== Gc (Vitamin D-binding protein) in Mus musculus ==

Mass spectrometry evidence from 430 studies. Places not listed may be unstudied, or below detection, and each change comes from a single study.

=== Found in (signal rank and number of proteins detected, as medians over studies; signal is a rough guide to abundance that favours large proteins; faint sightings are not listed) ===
- efferent mesenteric lymph; no. 9 of 350 (1 study)
- afferent mesenteric lymph; no. 9 of 330 (1 study)
- ascites; no. 20 of 1500 (2 studies, 20 to 21)
- synovial fluid; no. 28 of 2000 (1 study)
- cerebrospinal fluid; no. 20 of 900 (8 studies, middle half 18 to 21)
- blood serum; no. 15 of 350 (7 studies, 12 to 22)
- blood plasma; no. 23 of 440 (19 studies, middle half 19 to 26)
- bronchoalveolar lavage fluid; no. 23 of 320 (5 studies, 16 to 31)
- brain interstitial fluid; no. 31 of 510 (1 study)
- peritoneal fluid; no. 18 of 160 (1 study)
- epididymal white adipose tissue; no. 120 of 5500 (4 studies, 55 to 360)
- blood plasma (Mus musculus with Candida albicans); no. 35 of 450 (1 study)
- visceral adipose tissue; no. 140 of 6300 (2 studies, 71 to 200)
- mammary xenograft tumor (Homo sapiens with Mus musculus); no. 160 of 8100 (1 study)
- subcutaneous adipose tissue; no. 150 of 6200 (2 studies, 69 to 220)
- subcutaneous white adipose tissue; no. 190 of 6100 (3 studies, 140 to 330)
- gonadal white adipose tissue; no. 84 of 1000 (1 study)
- urinary catheter (Mus musculus with Enterococcus faecalis); no. 31 of 140 (1 study)
- amniotic fluid; no. 62 of 530 (1 study)
- seminal vesicle; no. 64 of 560 (1 study)
- pancreatic ductal adenocarcinoma xenograft (Homo sapiens with Mus musculus); no. 150 of 2800 (1 study)
- gonadal adipose tissue; no. 260 of 6400 (1 study)
- oral lavage; no. 53 of 200 (1 study)
- neuroblastoma tumor; no. 400 of 8200 (2 studies, 380 to 420)
- urine; no. 120 of 600 (6 studies, 6 to 320)
- diaphragm; no. 400 of 6100 (1 study)
- adipose tissue; no. 410 of 6500 (1 study)
- saliva; no. 270 of 2700 (1 study)
- bloodstream-form parasites (Trypanosoma brucei brucei with Mus musculus); no. 430 of 5300 (1 study)
- lung; no. 430 of 5000 (21 studies, middle half 280 to 930)
- heart infarct border zone; no. 330 of 2900 (1 study)
- small mesenteric artery; no. 200 of 1100 (1 study)
- heart left ventricle; no. 340 of 2900 (7 studies, 290 to 720)
- left atrium; no. 470 of 5300 (2 studies, 130 to 820)
- right atrium; no. 480 of 5500 (2 studies, 120 to 850)
- sciatic nerve; no. 480 of 5500 (6 studies, 170 to 660)
- lung tumor; no. 490 of 5000 (2 studies, 240 to 740)
- skin; no. 380 of 2600 (4 studies, 160 to 2300)
- middle cerebral artery; no. 250 of 1100 (1 study)
- heart; no. 450 of 3400 (36 studies, middle half 330 to 720)
- extensor digitorum longus muscle; no. 470 of 3400 (2 studies, 350 to 580)
- liver; no. 540 of 4500 (97 studies, middle half 370 to 690)
- flexor digitorum brevis muscle; no. 340 of 1700 (1 study)
- brown adipose tissue; no. 510 of 3800 (12 studies, middle half 320 to 640)
- hepatocytes; no. 530 of 3900 (5 studies, 460 to 910)
- paw skin; no. 700 of 6900 (2 studies, 530 to 870)
- sublingual gland; no. 540 of 3900 (1 study)
- cochlea; no. 310 of 1300 (1 study)
- circle of Willis; no. 560 of 4000 (1 study)
- tendon; no. 480 of 3000 (2 studies, 380 to 580)
- primary hepatocytes; no. 620 of 4900 (2 studies, 590 to 650)
- thoracic aorta; no. 790 of 7900 (1 study)
- muscle; no. 440 of 2200 (2 studies, 370 to 510)
- aorta; no. 510 of 2800 (6 studies, 130 to 1500)
- submandibular gland; no. 610 of 3900 (1 study)
- soleus muscle; no. 640 of 4200 (7 studies, 290 to 890)
- right ventricle; no. 680 of 4800 (4 studies, 270 to 1500)
- left ventricle; no. 680 of 4700 (6 studies, 230 to 1200)
- cecum; no. 640 of 4200 (1 study)
- tibialis anterior muscle; no. 440 of 1900 (3 studies, 410 to 2000)
- jejunum; no. 760 of 5400 (3 studies, 730 to 2700)
- triceps brachii muscle; no. 460 of 2000 (1 study)
- peripheral nerve; no. 580 of 2900 (1 study)
- pancreatic beta cells; no. 570 of 2700 (2 studies, 460 to 680)
- ovary; no. 940 of 6900 (2 studies, 590 to 1300)
- skeletal muscle; no. 640 of 3200 (17 studies, middle half 550 to 990)
- bone marrow; no. 1100 of 7600 (2 studies, 800 to 1300)
- testis; no. 940 of 5500 (8 studies, middle half 750 to 1200)
- cornea (Mus musculus with Homo sapiens); no. 370 of 830 (1 study)
- small intestine; no. 1100 of 6000 (2 studies, 980 to 1100)
- quadriceps muscle; no. 780 of 3100 (3 studies, 650 to 920)
- kidney; no. 1000 of 5100 (25 studies, middle half 700 to 1600)
- stomach; no. 1300 of 7700 (3 studies, 1300 to 2600)
- spleen; no. 1300 of 7400 (8 studies, middle half 1100 to 1500)
- large intestine; no. 1400 of 7300 (1 study)
- intestine; no. 1300 of 6000 (4 studies, 480 to 2600)
- gastrocnemius muscle; no. 870 of 2700 (7 studies, 250 to 980)
- colonic mucus; no. 670 of 1500 (1 study)
- cornea; no. 550 of 1000 (2 studies, 340 to 750)
- abscess interface (Mus musculus with Staphylococcus aureus); no. 820 of 2200 (1 study)
- back skin; no. 1100 of 3600 (1 study)
- rectus femoris muscle; no. 940 of 2700 (1 study)
- liver endothelial cells; no. 1200 of 4100 (1 study)
- colon; no. 1200 of 3400 (11 studies, middle half 770 to 1300)
- dorsal root ganglion; no. 1800 of 7900 (3 studies, 1500 to 3000)
- pancreas; no. 1400 of 4800 (4 studies, 640 to 1700)
- superior mesenteric artery; no. 1000 of 2400 (1 study)
- prostate; no. 1200 of 3100 (2 studies, 610 to 1700)
- proximal colon; no. 1600 of 5900 (1 study)
- embryo head; no. 1900 of 7400 (1 study)
- ileum; no. 1700 of 6100 (1 study)
- kidney cortex; no. 940 of 1700 (2 studies, 930 to 940)
- sperm; no. 1400 of 3800 (2 studies, 1100 to 1700)
- distal colon; no. 1800 of 6000 (1 study)
- thymus; no. 2100 of 7900 (2 studies, 1600 to 2500)
- kidney abscess (Mus musculus with Staphylococcus aureus); no. 1100 of 2100 (1 study)
- gonadal white adipocytes; no. 2100 of 7600 (1 study)
- olfactory bulb; no. 1300 of 2800 (1 study)
- cecal contents (microbial community with Mus musculus); no. 1100 of 1800 (1 study)
- hippocampal graft (Homo sapiens with Mus musculus); no. 2200 of 7600 (1 study)
- pancreatic epithelial cells; no. 2000 of 5400 (1 study)
- cecal submucosal edema; no. 1200 of 2100 (1 study)
- spinal cord; no. 1600 of 3400 (4 studies, 1400 to 2300)
- muscle-tendon junction; no. 1600 of 3400 (1 study)
- hypothalamus; no. 2200 of 6200 (6 studies, 1500 to 3600)
- nucleus accumbens; no. 2100 of 5400 (1 study)
- pancreatic islets; no. 2600 of 7200 (4 studies, 1500 to 3500)
- liver sinusoidal endothelial cells; no. 2500 of 6500 (1 study)
- prefrontal cortex; no. 2500 of 6200 (3 studies, 1000 to 3100)
- thalamus; no. 3000 of 8800 (1 study)
- glomerulus; no. 2500 of 6200 (4 studies, 450 to 4000)
- cerebellum; no. 2300 of 4800 (2 studies, 1100 to 3400)
- brain; no. 2800 of 6900 (13 studies, middle half 2400 to 3300)
- alveolar macrophages; no. 2200 of 4000 (1 study)
- colon (Mus musculus with Citrobacter rodentium); no. 2400 of 4700 (1 study)
- cerebral cortex; no. 2900 of 6700 (6 studies, 770 to 4600)
- forepaw; no. 2100 of 3500 (1 study)
- lens; no. 2200 of 3200 (1 study)
- neural retina; no. 3200 of 6200 (2 studies, 2200 to 4300)
- neocortex; no. 3000 of 5100 (1 study)
- hippocampus; no. 3300 of 6000 (8 studies, middle half 2500 to 4100)
- posterior presomitic mesoderm; no. 3600 of 7400 (1 study)
- peritoneal macrophages; no. 3700 of 6800 (1 study)
- anterior presomitic mesoderm; no. 4500 of 7500 (1 study)
- striatum; no. 4600 of 7800 (1 study)
- blood myeloid cells; no. 4100 of 6000 (1 study)
- somites; no. 4700 of 7500 (1 study)
- cortex; no. 4500 of 6700 (1 study)
- kidney glomerulus; no. 5500 of 8800 (1 study)
- glomeruli; no. 6500 of 9700 (1 study)

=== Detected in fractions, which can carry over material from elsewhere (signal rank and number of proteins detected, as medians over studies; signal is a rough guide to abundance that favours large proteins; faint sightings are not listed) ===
- blood serum, HDL; no. 17 of 610 (1 study)
- blood serum, depleted of abundant proteins; no. 22 of 740 (5 studies, 17 to 410)
- blood plasma, depleted of abundant proteins; no. 24 of 130 (2 studies, 17 to 32)
- liver, extracellular matrix; no. 120 of 2800 (1 study)
- blood plasma, extracellular vesicles; no. 130 of 1200 (2 studies, 34 to 220)
- blood serum, VLDL; no. 120 of 960 (1 study)
- blood serum, glycoprotein enrichment; no. 93 of 600 (1 study)
- cerebrospinal fluid, depleted of abundant proteins; no. 58 of 220 (1 study)
- heart, membranes; no. 350 of 4900 (1 study)
- primary hepatocytes, insoluble fraction; no. 250 of 2200 (1 study)
- liver, cytoplasm; no. 450 of 6600 (1 study)
- Engelbreth-Holm-Swarm sarcoma, extracellular matrix; no. 230 of 1600 (1 study)
- liver, mitochondria; no. 290 of 2300 (4 studies, 220 to 510)
- placenta, extracellular vesicles; no. 230 of 1200 (1 study)
- lung, insoluble fraction; no. 310 of 2000 (1 study)
- lung, soluble fraction; no. 340 of 1900 (1 study)
- heart left ventricle, soluble fraction; no. 540 of 3800 (1 study)
- liver, post-nuclear supernatant; no. 580 of 3800 (1 study)
- tail tendon, soluble fraction; no. 540 of 2600 (1 study)
- lung, nuclear extract; no. 990 of 7400 (1 study)
- kidney, nuclear extract; no. 1200 of 7200 (1 study)
- liver, membranes; no. 980 of 3500 (1 study)
- liver, nuclear extract; no. 1400 of 6500 (1 study)
- cerebral cortex, cytosol; no. 2300 of 8200 (1 study)

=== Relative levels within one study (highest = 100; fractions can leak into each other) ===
- lung 100, liver 57, heart 47, kidney 45, down to telencephalon 29
- liver 100, kidney 49, brain 22
- tendon 100, skeletal muscle 44, muscle-tendon junction 18
- liver 100, kidney 60, brain 19
- subcutaneous white adipose tissue 100, gonadal adipose tissue 68, heart 62, liver 55, down to brain 5
- sciatic nerve 100, paw skin 61, dorsal root ganglion 22, dorsal spinal cord 19

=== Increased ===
- day 17 vs day 15 [amniotic fluid of mouse fetuses]: 1.7x (n=3)
- day 17 vs day 11 [amniotic fluid of mouse fetuses]: 5.7x (n=3)
- high-fat diet vs normal chow diet [aorta arch of adult male Ldlr-/- mice]: 1.7x (n=5)
- adenine-induced chronic kidney disease vs control diet, both vehicle-treated [tibial bone marrow of adult male C57BL/6JCrl mice]: 1.6x (n=5)
- carbon black (162 µg, day 1) vs vehicle control [bronchoalveolar lavage fluid of mice after intratracheal instillation]: 2x (n=3)
- high-fat diet vs normal chow diet [interscapular brown adipose tissue of mice]: 1.5x (n=4)
- lysolecithin lesion at 7 dpi vs no injection [corpus callosum of mice]: quantified only in 7 dpi (n=4)
- treated vs untreated [distal colon of mice]: 2.2x (n=8)
- unilateral ureteral obstruction vs sham operation [kidney of adult mice]: 3.6x (n=5)
- ischemia-reperfusion injury vs sham, both on control diet [kidney of male mice]: 2.1x (n=3)
- ischemia-reperfusion injury vs sham, both on methionine-deprived diet [kidney of male mice]: 2x (n=3)
- DEN-induced tumor vs saline-treated liver [mitochondria isolated from liver of adult C3H/HeJ mice]: 2.4x (n=8)
- DEN-induced tumor vs nontumor tissue of DEN-treated mice [mitochondria isolated from liver of adult C3H/HeJ mice]: 2.6x (n=9)
- CCl4 vs olive oil control [liver of male C57BL/6 mice]: 1.3x (n=3)
- NRF1 knockout vs control [liver of adult C57BL/6 mice]: 2x (n=12)
- LPS vs saline control [lung of adult male C57BL/6 mice]: 1.6x (n=3)
- LPS plus insulin vs saline control [lung of adult male C57BL/6 mice]: 1.8x (n=3)
- bleomycin vs saline, in Vcan heterozygous mice [lung tissue of mice]: 5.4x (n=3)
- bleomycin (21 days) vs PBS, in wild type [lung of adult C57BL/6J mice]: 2.2x (n=3)
- cerulein-induced acute pancreatitis vs sham [pancreas of mice]: 3.3x (n=6)
- beta-cell Vps41 knockout vs floxed control [pancreatic islets of female mice]: 3.4x (n=3)
- hormone pellet (8 weeks) vs untreated [prostate tissue of mice]: 3x (n=7)
- treated vs untreated [proximal colon of mice]: 2.2x (n=8)
- Pkp2 conditional knockout vs control [right ventricle of mice]: 1.6x (n=5)
- old (20 months) vs young (3 months) [right ventricle of male C57BL/6J mice]: 1.5x (n=5)
- skin incision vs sham [skin of mice]: 2.9x (n=3)
- spinal cord injury (1 day) vs sham [spinal cord of mice]: 26x (n=3)
- spinal cord injury (7 days) vs sham [spinal cord of mice]: 14x (n=3)
- 4 weeks vs 1 week of age [spleen of C57BL/6J mice]: 3x (n=10)
- corneal abrasion (18 h) vs basal, in Pax6+/+ mice [tears of adult female mice]: 16x (n=5)
- corneal abrasion (18 h) vs basal, in Pax6+/- mutant mice [tears of adult female mice]: 26x (n=5)
- corneal abrasion (18 h) vs basal, in Pax6+/- mutant mice [tears of adult male mice]: 20x (n=5)
- NHWD870 (4 mg/kg, 3 weeks) vs untreated [testis of six-week-old male C57 mice]: 1.4x (n=3)
- proximal tubule megalin deletion vs Cre-negative control, before cardiac arrest and CPR [24 h urine collections from adult LRP2(fl/fl);apoE-Cre mice]: 31x (n=2)

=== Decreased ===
- 5 days after Trypanosoma brucei brucei infection vs before infection, in haptoglobin-knockout mice [blood plasma of haptoglobin-knockout mice]: 1.8x (n=4)
- cold (5 °C) vs thermoneutral (30 °C), 3 weeks [small-protein-enriched blood plasma of male C57BL/6J mice]: 1.8x (n=8)
- malaria-associated ARDS at 9 days post-infection vs uninfected control [DTT/ACN-treated serum of adult male DBA/2 mice]: 1.8x (n=4)
- malaria-associated ARDS at 9 days post-infection vs uninfected control [TCA/acetone-precipitated serum of adult male DBA/2 mice]: 1.7x (n=4)
- germ-free vs conventional microbiota [cecum of adult female C57BL/6J mice]: 2x (n=7)
- neonatal vs normal-hearing adult [cochleae of male BALB/c mice vs cochleae of adult male BALB/c mice]: 2.6x (n=3)
- 8 weeks high-fat diet vs 8 weeks regular chow [epididymal visceral white adipose tissue of mice]: 1.9x (n=5)
- 4 weeks high-fat diet then 4 weeks chow vs 8 weeks regular chow [epididymal visceral white adipose tissue of mice]: 3x (n=5)
- cardiac-specific Cox10 knockout vs wild type [heart of young mice]: 1.3x (n=5)
- Ant1 knockout vs wild type [hearts of C57BL/6J mice]: 3.2x (n=3)
- wild-type Citrobacter rodentium infection vs uninfected [intestinal epithelial cells isolated from the colon of mice]: 1.4x (n=2)
- Apc/Smad4 intestinal cancer cachexia vs wild-type littermates, females [liver of C57BL/6N-background mice]: 1.3x (n=2)
- NPLC0393 vs no NPLC0393, both with CCl4 [liver of male C57BL/6 mice]: 1.4x (n=3)
- liver-specific Lonp1 knockout vs wild type [liver of mice]: 2.2x (n=3)
- Adh5 knockout vs wild type, both bleomycin-treated [lung of adult C57BL/6J mice]: 1.9x (n=3)
- Ndufs4 knockout vs non-targeting control [allograft tumors of mouse melanoma cells grown in C57BL/6 mice]: 1.8x (n=4)
- zileuton vs vehicle gel, both with imiquimod [back skin of adult mice]: 1.5x (n=6)
- high-fat diet in low responders vs control diet [subcutaneous white adipose tissue of adult male C57BL/6 mice]: 1.9x (n=5)

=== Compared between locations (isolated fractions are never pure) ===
- kidney vs brain [Mus musculus]: 2.3x higher (n=2)
- kidney vs brain [Mus musculus]: 3.2x higher (n=2)
- kidney vs liver, ZT10 [Mus musculus nuclear extract]: 2.1x lower (n=3)
- left atrium vs left ventricle [heart tissue of mice]: 1.5x higher (n=3)
- liver vs kidney [Mus musculus]: 1.3x higher (n=4)
- liver vs brain [Mus musculus]: 4.7x higher (n=2)
- liver vs brain [Mus musculus]: 5.3x higher (n=2)
- lung vs liver [Mus musculus membranes]: 4.4x lower (n=3)
- lung vs liver, ZT7 [Mus musculus nuclear extract]: 2.1x higher (n=3)
- right atrium vs right ventricle [heart tissue of mice]: 1.7x higher (n=3)
- tendon vs central muscle [soleus muscle of mice, dissected into parts]: 2.3x higher (n=4)
- tendon vs muscle-tendon junction [soleus muscle of mice, dissected into parts]: 5x higher (n=4)